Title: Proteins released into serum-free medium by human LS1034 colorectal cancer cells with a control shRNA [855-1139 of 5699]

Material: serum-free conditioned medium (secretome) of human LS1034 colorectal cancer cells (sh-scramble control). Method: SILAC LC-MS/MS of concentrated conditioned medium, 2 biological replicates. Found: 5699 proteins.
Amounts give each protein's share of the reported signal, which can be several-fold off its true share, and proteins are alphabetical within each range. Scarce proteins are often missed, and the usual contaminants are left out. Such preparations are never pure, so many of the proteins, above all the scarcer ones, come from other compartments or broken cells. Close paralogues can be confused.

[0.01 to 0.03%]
gene	annotated in
AAMP	cell membrane and cytoplasm
AARS1	cytoplasm and nucleus
ACAA2	mitochondrion
ACAT2	cytoplasm and cytosol
ACIN1	nucleus and nucleoplasm
ADAM15	endomembrane system and cell junction
ALDH2	mitochondrion
ALKBH3	nucleus and cytoplasm
ANG	secreted and nucleus
ARPC5	cytoplasm and cytoskeleton
ARSA	endoplasmic reticulum and lysosome
ASH1L	nucleus and cell junction
ASNS	
ATP1A1	cell membrane and basolateral cell membrane
BCL2L2	mitochondrion
BMP4	secreted and extracellular space
BTD	secreted and extracellular space
C2CD6	cell projection and cilium
C3	secreted and cell surface
CADM4	membrane
CAST	
CBX5	nucleus and chromosome
CCT7	cytoplasm
CD109	cell membrane
CD276	membrane
CD2AP	cytoplasm and cytoskeleton
CDA	
CDH3	cell membrane
CLU	secreted and cytoplasm
CMBL	cytoplasm and cytosol
COPS2	cytoplasm and nucleus
CPOX	mitochondrion
CPSF6	nucleus and nucleoplasm
CREG1	secreted
CS	mitochondrion
CST1	secreted
CTNNB1	cytoplasm and nucleus
CTSS	lysosome and secreted
CYB5A	endoplasmic reticulum and microsome membrane
DARS1	cytoplasm and cytosol
DCTN1	cytoplasm and cytoskeleton
DDAH2	cytoplasm and mitochondrion
DDR1	cell membrane and secreted
DNAJC8	nucleus
EDF1	cytoplasm and nucleus
EIF3C/EIF3CL	cytoplasm
EIF3F	cytoplasm
EIF3L	cytoplasm
EPB41L2	cytoplasm and cytoskeleton
EPCAM	lateral cell membrane and cell junction
EPPK1	cytoplasm and cytoskeleton
EPS8	cytoplasm and cell cortex
EXT2	Golgi and endoplasmic reticulum
F1MLW8	
FGFR4	cell membrane and endosome
FKBP2	endoplasmic reticulum
FNTA	
FTH1	cytoplasm and lysosome
FTO	nucleus and cytoplasm
FUCA1	lysosome
G3BP2	cytoplasm and stress granule
GALM	cytoplasm
GALNT12	Golgi
GALNT6	Golgi
GCLC	
GEMIN5	nucleus and nucleoplasm
GFPT1	
GLUD1/GLUD2	mitochondrion and endoplasmic reticulum
GNPNAT1	Golgi and endosome membrane
GPC1	cell membrane and endosome
HEBP1	cytoplasm
HLA-E	cell membrane and Golgi
HNRNPA3	nucleus
HNRNPDL	nucleus and cytoplasm
HNRNPUL1	nucleus
HNRNPUL2	nucleus
HSPA13	microsome and endoplasmic reticulum
IARS1	cytoplasm and cytosol
ICAM2	membrane and cell projection
IFT25	cell projection and cilium
ITGA2	membrane
ITGA6	cell membrane
KITLG	cell membrane and cytoplasm
KYAT3	
LAMTOR5	lysosome and cytoplasm
LRRFIP1	nucleus and cytoplasm
MAN2B2	secreted
MCM3	nucleus and chromosome
METAP2	cytoplasm
MLEC	endoplasmic reticulum
MSN	cell membrane and cytoplasm
MTHFD1	cytoplasm
MYDGF	secreted and endoplasmic reticulum
MYG1	nucleus and nucleoplasm
MYO5C	
NAA10	cytoplasm and nucleus
NAA25	cytoplasm
NAE1	cell membrane
NHERF1	cytoplasm and apical cell membrane
NMI	cytoplasm and nucleus
NONO	nucleus and nucleolus
NOTCH1	cell membrane and late endosome membrane
NQO1	cytoplasm and cytosol
NRP2	membrane and secreted
NT5E	cell membrane
PAFAH1B2	cytoplasm
PAFAH1B3	cytoplasm
PARN	nucleus and cytoplasm
PCBD2	
PDLIM1	cytoplasm and cytoskeleton
PDXDC1	
PDXK	cytoplasm and cytosol
PEA15	cytoplasm
PFKM	cytoplasm
PGM3	
PIR	nucleus and cytoplasm
PLA2G15	lysosome and secreted
PLAUR	cell membrane and cell projection
PLS3	cytoplasm
PMM2	cytoplasm
POR	endoplasmic reticulum
PPA2	mitochondrion
PPID	cytoplasm and nucleus
PPIE	nucleus
PREPL	cytoplasm and cytosol
PRNP	cell membrane and Golgi
PROCR	membrane
PSMC6	cytoplasm and nucleus
PSMD1	
PSMD13	
PSMD2	
PSMD3	
PSME2	
PTRHD1	
QSOX2	membrane and secreted
RAD23A	nucleus
RAE1	cytoplasm and nucleus
RB1CC1	nucleus and cytoplasm
RBM12	nucleus
ROCK2	cytoplasm and cell membrane
RPA1	nucleus and pml body
RPIA	
RPL22	cytoplasm
RPLP1	
S100A9	secreted and cytoplasm
SATB1	nucleus and pml body
SEC24C	cytoplasmic vesicle and copii-coated vesicle membrane
SEMA3C	secreted
SGTA	cytoplasm and nucleus
SH3BGRL2	nucleus
SHMT2	mitochondrion and cytoplasm
SHPK	cytoplasm
SMS	
SNRPA	nucleus
SNRPD1	cytoplasm and cytosol
SNU13	nucleus and nucleolus
SORT1	Golgi and endosome membrane
STARD10	cell projection and cilium
STMN1	cytoplasm and cytoskeleton
STRN	cytoplasm and membrane
SUGT1	cytoplasm and nucleus
TACC2	cytoplasm and nucleus
TAX1BP3	cytoplasm and nucleus
TCEA1	nucleus
TCERG1	nucleus
TCOF1	nucleus and nucleolus
TIAL1	nucleus and cytoplasm
TIPRL	cytoplasm
TNC	secreted and extracellular space
TNPO1	cytoplasm and nucleus
TOR1B	endoplasmic reticulum and nucleus
TP53BP1	nucleus and chromosome
TPM2	cytoplasm and cytoskeleton
TUBB	cytoplasm and cytoskeleton
TUBB3	cytoplasm and cytoskeleton
UBA6	
UBE2A	late endosome and lysosome
UBE2K	cytoplasm
UFD1	nucleus and cytoplasm
ULBP2/RAET1G/RAET1L	cell membrane and endoplasmic reticulum
UPF1	cytoplasm and p-body
UROD	cytoplasm and cytosol
USH1C	cytoplasm and cytosol
VARS1	
VASP	cytoplasm and cytoskeleton
VPS26B	cytoplasm and membrane
VPS29	cytoplasm and membrane
VWA1	secreted and extracellular space
VWA2	secreted
WDR12	nucleus and nucleolus
YIPF3	cell membrane and cytoplasm
ZC3H6	

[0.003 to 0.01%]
gene	annotated in
ACOT7	cytoplasm and cytosol
ADAM17	cell membrane
ADD3	cytoplasm and cytoskeleton
AP1B1	Golgi and cytoplasmic vesicle
API5	nucleus and cytoplasm
APOE	secreted and extracellular space
ARF5	Golgi and cytoplasm
ARRDC1	cell membrane
BIN1	nucleus and cytoplasm
BLVRA	cytoplasm and cytosol
BMP1	Golgi and secreted
BROX	nucleus
CA9	nucleus and nucleolus
CARHSP1	cytoplasm and p-body
CARM1	nucleus and cytoplasm
CCAR2	nucleus and cytoplasm
CDCP1	cell membrane and secreted
CGN	cell junction and tight junction
CLNS1A	cytoplasm and cytosol
CLTB	cytoplasmic vesicle membrane and membrane
CROCC	cytoplasm and cytoskeleton
CTNND1	cell junction and adherens junction
DAZAP1	cytoplasm and nucleus
DBNL	cytoplasm and cytoskeleton
DENR	cytoplasm
DLG1	cell membrane and basolateral cell membrane
DNAH8	cytoplasm and cytoskeleton
DNAJC9	nucleus and cytoplasm
DPP9	cytoplasm and cytosol
DYNLRB1	cytoplasm and cytoskeleton
EIF2S1	cytoplasm and stress granule
ERAP2	endoplasmic reticulum
ERBB3	cell membrane and secreted
FAHD1	mitochondrion and cytoplasm
FBXL14	cytoplasm
FUT6	Golgi and secreted
GABARAPL2	cytoplasmic vesicle and autophagosome
HADH	mitochondrion
HCFC1	cytoplasm and nucleus
HEXIM1	nucleus and cytoplasm
HGD	
HIBCH	mitochondrion
HNRNPH3	nucleus
HNRNPM	nucleus and nucleolus
HUWE1	cytoplasm and nucleus
HYOU1	endoplasmic reticulum
IGF2R	Golgi and endosome membrane
IGFBP5	secreted and cytoplasm
KIF15	cytoplasm and cytoskeleton
KIF5B	cytoplasm and cytoskeleton
LAMB3	secreted and extracellular space
LFNG	Golgi
LRG1	secreted
LSM6	cytoplasm and nucleus
MACROH2A1	nucleus and chromosome
MANSC1	membrane
MAT1A	
MCFD2	endoplasmic reticulum and Golgi
MIX23	
MSRA	mitochondrion and cytoplasm
MYL3	
NAA15	cytoplasm and nucleus
NAP1L4	nucleus and cytoplasm
NIF3L1	cytoplasm and nucleus
NLN	mitochondrion and cytoplasm
NUDT14	cytoplasm
NUDT21	nucleus and cytoplasm
OGFOD1	cytoplasm and nucleus
PAIP1	cytoplasm
PBDC1	
PDAP1	
PGGT1B	
PIGR	cell membrane and secreted
PPIF	mitochondrion
PSMB10	cytoplasm and nucleus
PUDP	
RC3H2	cytoplasm and p-body
SEC31A	cytoplasm and cytoplasmic vesicle
SEPHS1	cell membrane and nucleus
SORL1	Golgi and endosome membrane
STAMBP	nucleus and membrane
TES	cytoplasm and cell junction
THYN1	nucleus
TIGAR	cytoplasm and nucleus
TMEM132A	Golgi and endoplasmic reticulum
TMPO	nucleus and chromosome
TOR1AIP2	endoplasmic reticulum and nucleus
TRNT1	mitochondrion and cytoplasm
TSG101	cytoplasm and early endosome membrane
TXLNG	nucleus and cytoplasm
UBAP2L	nucleus and chromosome
USP14	cytoplasm and cell membrane
VPS33A	cytoplasmic vesicle and late endosome membrane